**Pseudomonas aeruginosa PA14_04680 Putative phosphate acyltransferase**

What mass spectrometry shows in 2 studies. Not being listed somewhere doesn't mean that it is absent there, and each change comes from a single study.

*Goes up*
• Pseudomonas aeruginosa UCBPP-PA14 cells in MOPS minimal medium | transition to carbon starvation (immediately after switch) vs 48 h nitrogen starvation | quantified only in Transition (n=4)
• Pseudomonas aeruginosa UCBPP-PA14 cells in MOPS minimal medium | 24 h carbon starvation (after nitrogen starvation) vs 48 h nitrogen starvation | quantified only in Carbon starved (n=4)
• Pseudomonas aeruginosa UCBPP-PA14 cells in MOPS minimal medium | nutrient-replete growth vs 48 h nitrogen starvation | quantified only in Nutrient replete (n=4)
• Pseudomonas aeruginosa PA14 liquid cultures | 3 h vs 1 h of growth | 2.1x (n=4)

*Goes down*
• Pseudomonas aeruginosa PA14 liquid cultures | 6 h vs 1 h of growth | 1.6x (n=4)